Mycobacterium tuberculosis PPE60 (PE family protein PPE60) [Q6MWX1]

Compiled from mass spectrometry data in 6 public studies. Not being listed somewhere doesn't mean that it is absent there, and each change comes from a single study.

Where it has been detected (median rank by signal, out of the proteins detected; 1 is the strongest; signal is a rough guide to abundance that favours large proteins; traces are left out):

- cultured cells  #650 of 2000 (5 studies, 440 to 1200)

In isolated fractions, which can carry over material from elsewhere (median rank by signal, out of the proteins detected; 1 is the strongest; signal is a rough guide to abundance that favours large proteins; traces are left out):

- cultured cells, culture medium  #10 of 730 (1 study)

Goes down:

- culture filtrate of Mycobacterium tuberculosis clinical isolate S169 cultures; acid stress pH 4.5 vs pH 6.5: 63x (n=3)
- cell pellets of Mycobacterium tuberculosis cultures; streptomycin and telaprevir vs streptomycin alone: 1.8x (n=3)